**pycr3 (Pyrroline-5-carboxylate reductase 3) in Danio rerio [Q5SPD7]**

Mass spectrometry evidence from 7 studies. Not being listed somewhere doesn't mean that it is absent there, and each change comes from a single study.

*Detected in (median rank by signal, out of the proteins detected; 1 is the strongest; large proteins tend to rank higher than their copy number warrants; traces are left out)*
embryo [no. 1400 of 5700 (2 studies, 1200 to 1600)]
retina [no. 690 of 1300 (1 study)]
sperm [no. 1900 of 4700 (1 study)]
larva [no. 2200 of 6000 (1 study)]
PAC2 cells [no. 2600 of 6400 (1 study)]
larval trunk [no. 3800 of 5700 (1 study)]

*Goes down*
day 28 (late stationary phase) vs day 4 (early exponential phase) [zebrafish PAC2 embryonic cell line cultured cells]: 1.6× (n=3)